## PA14_61190 (Putative hemolysin activation/secretion protein), Pseudomonas aeruginosa [A0A0H2ZHR0]

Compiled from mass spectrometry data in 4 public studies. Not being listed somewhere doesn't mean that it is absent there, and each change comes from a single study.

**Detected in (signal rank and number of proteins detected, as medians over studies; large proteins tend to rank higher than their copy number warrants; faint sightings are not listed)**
- pellicle biofilm; no. 26 of 1800 (1 study)

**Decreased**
- Pseudomonas aeruginosa PA14 cultures; SsoPox W263I lactonase vs inactive SsoPox 5A8: 12-fold (n=4)
- Pseudomonas aeruginosa PA14 cultures; GcL lactonase vs inactive SsoPox 5A8: 7.4-fold (n=4)
- Pseudomonas aeruginosa PA14 cultures; SsoPox W263I plus GcL lactonases vs inactive SsoPox 5A8: 9.1-fold (n=4)
- Pseudomonas aeruginosa UCBPP-PA14 cells in MOPS minimal medium; nutrient-replete growth vs 48 h nitrogen starvation: 8.8-fold (n=4)
- Pseudomonas aeruginosa PA14 liquid cultures; 3 h vs 1 h of growth: 2-fold (n=4)
- Pseudomonas aeruginosa PA14 liquid cultures; 6 h vs 1 h of growth: 1.7-fold (n=4)